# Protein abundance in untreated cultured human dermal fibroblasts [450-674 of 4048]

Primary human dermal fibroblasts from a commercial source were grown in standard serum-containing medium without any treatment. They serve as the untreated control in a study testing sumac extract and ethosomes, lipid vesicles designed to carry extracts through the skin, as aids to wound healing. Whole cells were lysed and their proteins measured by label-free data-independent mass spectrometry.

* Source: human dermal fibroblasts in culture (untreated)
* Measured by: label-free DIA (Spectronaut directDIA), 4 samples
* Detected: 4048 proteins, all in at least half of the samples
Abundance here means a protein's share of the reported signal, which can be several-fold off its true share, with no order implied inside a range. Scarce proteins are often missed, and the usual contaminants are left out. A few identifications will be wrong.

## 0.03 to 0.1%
Cartilage-associated protein (CRTAP); Elongation factor 1-delta (EEF1D); Electron transfer flavoprotein subunit alpha, mitochondrial (ETFA); Glycylpeptide N-tetradecanoyltransferase 1 (NMT1); Non-POU domain-containing octamer-binding protein (NONO); Programmed cell death protein 5 (PDCD5); Large ribosomal subunit protein uL13 (RPL13A); Large ribosomal subunit protein uL15 (RPL27A); Large ribosomal subunit protein eL28 (RPL28); Glia-derived nexin (SERPINE2); Syntaxin-binding protein 5 (STXBP5); Transmembrane emp24 domain-containing protein 9 (TMED9); Thioredoxin-like protein 1 (TXNL1); Ubiquitin-fold modifier 1 (UFM1); Y-box-binding protein 1 (YBX1).

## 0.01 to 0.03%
Cytosolic acyl coenzyme A thioester hydrolase (ACOT7); Adenylate kinase isoenzyme 5 (AK5); A-kinase anchor protein 12 (AKAP12); Aldo-keto reductase family 1 member A1 (AKR1A1); Proline-rich AKT1 substrate 1 (AKT1S1); Alpha-aminoadipic semialdehyde dehydrogenase (ALDH7A1); THO complex subunit 4 (ALYREF); Annexin A11 (ANXA11); Actin-related protein 2/3 complex subunit 5-like protein (ARPC5L); cAMP-regulated phosphoprotein 19 (ARPP19); Ubiquitin-like-conjugating enzyme ATG3 (ATG3); Bifunctional purine biosynthesis protein ATIC (ATIC); ATPase inhibitor, mitochondrial (ATP5IF1); ATP synthase peripheral stalk subunit F6, mitochondrial (ATP5PF); ATP synthase peripheral stalk subunit OSCP, mitochondrial (ATP5PO); V-type proton ATPase subunit D (ATP6V1D).
Ataxin-2-like protein (ATXN2L); BAG family molecular chaperone regulator 3 (BAG3); Barrier-to-autointegration factor (BANF1); Transcription factor BTF3 (BTF3); Cullin-associated NEDD8-dissociated protein 1 (CAND1); Calcium-regulated heat-stable protein 1 (CARHSP1); Carbonyl reductase [NADPH] 1 (CBR1); Carbonyl reductase [NADPH] 3 (CBR3); T-complex protein 1 subunit beta (CCT2); T-complex protein 1 subunit zeta (CCT6A); T-complex protein 1 subunit eta (CCT7); T-complex protein 1 subunit theta (CCT8); CD2-associated protein (CD2AP); Leukocyte surface antigen CD47 (CD47); Protein CDV3 homolog (CDV3); Cofilin-2 (CFL2).
Charged multivesicular body protein 5 (CHMP5); Clathrin heavy chain 1 (CLTC); Cytosolic non-specific dipeptidase (CNDP2); Bifunctional coenzyme A synthase (COASY); Collagen alpha-2(VI) chain (COL6A2); Coatomer subunit beta' (COPB2); Coatomer subunit epsilon (COPE); Cytochrome c oxidase subunit 4 isoform 1, mitochondrial (COX4I1); Cysteine-rich protein 1 (CRIP1); Catenin alpha-1 (CTNNA1); Cytochrome b5 (CYB5A); NADH-cytochrome b5 reductase 3 (CYB5R3); Drebrin (DBN1); Putative hydrolase DDAH2 (DDAH2); Probable ATP-dependent RNA helicase DDX17 (DDX17); RNA helicase (DDX3X).
Dihydrolipoyllysine-residue succinyltransferase component of 2-oxoglutarate dehydrogenase complex, mitochondrial (DLST); DnaJ homolog subfamily B member 11 (DNAJB11); Cytoplasmic dynein 1 heavy chain 1 (DYNC1H1); Cytoplasmic dynein 1 light intermediate chain 2 (DYNC1LI2); Dynein light chain 1, cytoplasmic (DYNLL1); Enoyl-CoA delta isomerase 1, mitochondrial (ECI1); EH domain-containing protein 2 (EHD2); Eukaryotic translation initiation factor 1A, X-chromosomal (EIF1AX); Eukaryotic translation initiation factor 3 subunit C (EIF3C); Eukaryotic translation initiation factor 3 subunit J (EIF3J); Eukaryotic translation initiation factor 5B (EIF5B); Emerin (EMD); Gamma-enolase (ENO2); Alpha-endosulfine (ENSA); Bifunctional glutamate/proline--tRNA ligase (EPRS1); Endoplasmic reticulum resident protein 44 (ERP44).
Electron transfer flavoprotein subunit beta (ETFB); Four and a half LIM domains protein 2 (FHL2); Peptidyl-prolyl cis-trans isomerase FKBP2 (FKBP2); Peptidyl-prolyl cis-trans isomerase FKBP3 (FKBP3); Peptidyl-prolyl cis-trans isomerase FKBP7 (FKBP7); Glucose-6-phosphate 1-dehydrogenase (G6PD); ATPase GET3 (GET3); Glyoxalase domain-containing protein 4 (GLOD4); Glutaminase kidney isoform, mitochondrial (GLS); Glycogenin-1 (GYG1); Histone H1.2 (H1-2); Histone H2A.Z (H2AZ1/H2AZ2); Histone H2B type 3-B (H2BC26); Histone H3.1 (H3C1/H3C15); Trifunctional enzyme subunit beta, mitochondrial (HADHB); Histidine--tRNA ligase, cytoplasmic (HARS1).
HLA class I histocompatibility antigen, A alpha chain (HLA-A); High mobility group protein B2 (HMGB2); High mobility group protein B3 (HMGB3); Non-histone chromosomal protein HMG-17 (HMGN2); Heterogeneous nuclear ribonucleoprotein H (HNRNPH1); Heterochromatin protein 1-binding protein 3 (HP1BP3); Heat shock 70 kDa protein 4 (HSPA4); Isocitrate dehydrogenase [NADP] cytoplasmic (IDH1); Scaffold protein ILK (ILK); MICOS complex subunit MIC60 (IMMT); Integrin alpha-V (ITGAV); Kinesin light chain 1 (KLC1); Kinectin (KTN1); Cytosol aminopeptidase (LAP3); La-related protein 1 (LARP1); LIM domain only protein 7 (LMO7).
Lipoma-preferred partner (LPP); Leupaxin (LPXN); Alpha-2-macroglobulin receptor-associated protein (LRPAP1); Leucine-rich repeat-containing protein 47 (LRRC47); Leucine-rich repeat flightless-interacting protein 1 (LRRFIP1); Mesencephalic astrocyte-derived neurotrophic factor (MANF); Microtubule-associated protein RP/EB family member 1 (MAPRE1); Matrix metalloproteinase-14 (MMP14); Helicase MOV-10 (MOV10); Mitochondrial carrier 1 (MTCH1); Myosin regulatory light polypeptide 9 (MYL9); Unconventional myosin-Ic (MYO1C); Myoferlin (MYOF); Nascent polypeptide-associated complex subunit alpha, muscle-specific form (NACA); NEDD8-activating enzyme E1 regulatory subunit (NAE1); Asparagine--tRNA ligase, cytoplasmic (NARS1).
Cytochrome c oxidase subunit NDUFA4 (NDUFA4); Nuclear ubiquitous casein and cyclin-dependent kinase substrate 1 (NUCKS1); Nuclear mitotic apparatus protein 1 (NUMA1); Obg-like ATPase 1 (OLA1); Osteoclast-stimulating factor 1 (OSTF1); Platelet-activating factor acetylhydrolase IB subunit alpha1 (PAFAH1B3); Bifunctional phosphoribosylaminoimidazole carboxylase/phosphoribosylaminoimidazole succinocarboxamide synthetase (PAICS); Serine/threonine-protein kinase PAK 2 (PAK2); Poly(rC)-binding protein 2 (PCBP2); Protein-L-isoaspartate(D-aspartate) O-methyltransferase (PCMT1); Programmed cell death 6-interacting protein (PDCD6IP); Xaa-Pro dipeptidase (PEPD); Prefoldin subunit 2 (PFDN2); Prefoldin subunit 5 (PFDN5); Prefoldin subunit 6 (PFDN6); Phosphatidylinositol-binding clathrin assembly protein (PICALM).
Inorganic pyrophosphatase (PPA1); Peptidyl-prolyl cis-trans isomerase D (PPID); Phostensin (PPP1R18); Peroxiredoxin-2 (PRDX2); Proteasome subunit alpha type-2 (PSMA2); Proteasome subunit beta type-1 (PSMB1); 26S proteasome regulatory subunit 7 (PSMC2); 26S proteasome regulatory subunit 6A (PSMC3); 26S proteasome non-ATPase regulatory subunit 1 (PSMD1); 26S proteasome non-ATPase regulatory subunit 9 (PSMD9); Prothymosin alpha (PTMA); Ras-related protein Rab-13 (RAB13); Ras-related protein Rap-1b (RAP1B); Histone-binding protein RBBP7 (RBBP7); RNA-binding protein 3 (RBM3); Oligoribonuclease, mitochondrial (REXO2).
Rho-associated protein kinase 1 (ROCK1); Large ribosomal subunit protein eL14 (RPL14); Large ribosomal subunit protein eL18 (RPL18); Ribosomal protein L19 (RPL19); Large ribosomal subunit protein eL21 (RPL21); Large ribosomal subunit protein uL3 (RPL3); Large ribosomal subunit protein uL29 (RPL35); Large ribosomal subunit protein eL36 (RPL36); Large ribosomal subunit protein uL10 (RPLP0); Small ribosomal subunit protein uS15 (RPS13); Small ribosomal subunit protein eS17 (RPS17); Small ribosomal subunit protein uS10 (RPS20); Ribosomal protein eS27-like (RPS27L); Small ribosomal subunit protein eS7 (RPS7); Small ribosomal subunit protein uS4 (RPS9); RuvB-like 1 (RUVBL1).
Protein S100-A16 (S100A16); Serine--tRNA ligase, cytoplasmic (SARS1); Lysosome membrane protein 2 (SCARB2); Sterol carrier protein 2 (SCP2); Vesicle-trafficking protein SEC22b (SEC22B); Protein transport protein Sec61 subunit gamma (SEC61G); Septin-11 (SEPTIN11); Septin-7 (SEPTIN7); Protein SET (SET); N-sulphoglucosamine sulphohydrolase (SGSH); Amino acid transporter heavy chain SLC3A2 (SLC3A2); U2 small nuclear ribonucleoprotein A' (SNRPA1); NHP2-like protein 1 (SNU13); Sorting nexin-12 (SNX12); Vinexin (SORBS3); SPARC (SPARC).
Signal peptidase complex subunit 2 (SPCS2); Sequestosome-1 (SQSTM1); Spermidine synthase (SRM); Signal recognition particle 14 kDa protein (SRP14); Signal recognition particle 9 kDa protein (SRP9); Serine/arginine-rich splicing factor 2 (SRSF2); Serine/arginine-rich splicing factor 4 (SRSF4); Serine/arginine-rich splicing factor 7 (SRSF7); Serine/arginine-rich splicing factor 9 (SRSF9); Stomatin-like protein 2, mitochondrial (STOML2); Syntaxin-12 (STX12); Syntaxin-7 (STX7); Tax1-binding protein 3 (TAX1BP3); Transferrin receptor protein 1 (TFRC); Protein-glutamine gamma-glutamyltransferase 2 (TGM2); Tropomodulin-2 (TMOD2).
Tensin-3 (TNS3); Torsin-1A-interacting protein 1 (TOR1AIP1); Tropomyosin alpha-1 chain (TPM1); Tripeptidyl-peptidase 2 (TPP2); Translin (TSN); Tetratricopeptide repeat protein 1 (TTC1); Thioredoxin domain-containing protein 12 (TXNDC12); Thioredoxin reductase 1, cytoplasmic (TXNRD1); Thymidine phosphorylase (TYMP); UDP-glucose 6-dehydrogenase (UGDH); Ubiquitin carboxyl-terminal hydrolase 5 (USP5); Vesicle-associated membrane protein 2 (VAMP2); Valine--tRNA ligase (VARS1); Vasodilator-stimulated phosphoprotein (VASP); Non-selective voltage-gated ion channel VDAC2 (VDAC2); Tryptophan--tRNA ligase, cytoplasmic (WARS1).
Tyrosine--tRNA ligase, cytoplasmic (YARS1); Synaptobrevin homolog YKT6 (YKT6).